Rattus norvegicus Regulating synaptic membrane exocytosis protein 1 (Rims1)

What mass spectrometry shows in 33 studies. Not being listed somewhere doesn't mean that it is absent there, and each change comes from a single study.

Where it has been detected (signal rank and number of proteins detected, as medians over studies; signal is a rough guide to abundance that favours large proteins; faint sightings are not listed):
- nucleus accumbens — no. 380 of 5900 (2 studies, 210 to 550)
- lateral septum — no. 520 of 3800 (1 study)
- medial prefrontal cortex — no. 590 of 4500 (1 study)
- cerebellum molecular layer — no. 670 of 5100 (1 study)
- hippocampus — no. 1100 of 4200 (8 studies, middle half 860 to 1400)
- cerebellar white matter — no. 1200 of 4900 (1 study)
- medial amygdala — no. 1200 of 4500 (1 study)
- frontal cortex — no. 1500 of 5800 (2 studies, 640 to 2300)
- neocortex — no. 1100 of 3300 (1 study)
- cerebral cortex — no. 1300 of 3900 (1 study)
- brain — no. 1500 of 3200 (7 studies, 1200 to 1800)
- cortical neurons — no. 2100 of 4700 (1 study)
- spinal cord — no. 2900 of 6200 (3 studies, 590 to 4000)
- neurointermediate lobe of pituitary — no. 4300 of 7400 (2 studies, 4000 to 4600)

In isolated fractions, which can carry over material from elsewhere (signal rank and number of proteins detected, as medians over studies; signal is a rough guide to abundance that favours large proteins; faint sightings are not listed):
- forebrain, postsynaptic density lattice — no. 61 of 360 (1 study)
- frontal cortex, synaptosomes — no. 470 of 6700 (1 study)
- hippocampus, synaptoneurosomes — no. 540 of 3800 (1 study)
- cultured neurons, membranes — no. 540 of 2300 (1 study)
- prefrontal cortex, synaptosomes — no. 490 of 1800 (1 study)

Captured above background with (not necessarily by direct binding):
- GST-14-3-3 epsilon pull-downs from cortical neuron lysate of embryonic rats | wild-type 14-3-3 pull-down vs K49E mutant 14-3-3 pull-down, both with vehicle | 3.8-fold (n=3)

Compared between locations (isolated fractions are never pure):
- Rattus norvegicus | brain vs liver | quantified only in brain (n=3)
- Rattus norvegicus | liver vs brain | quantified only in brain (n=8, technical repeats)